**Bos taurus UFD1 Ubiquitin recognition factor in ER-associated degradation protein 1**

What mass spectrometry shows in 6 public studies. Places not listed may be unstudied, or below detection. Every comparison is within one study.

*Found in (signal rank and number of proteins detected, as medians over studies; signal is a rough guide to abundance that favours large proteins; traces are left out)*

* submandibular gland  no. 1100 of 3100 (1 study)
* myoblasts  no. 1400 of 4800 (1 study)
* kidney  no. 2200 of 5200 (1 study)
* sperm  no. 1500 of 2500 (1 study)
* rumen epithelium  no. 1900 of 3000 (1 study)
* granulosa cells  no. 2200 of 4100 (1 study)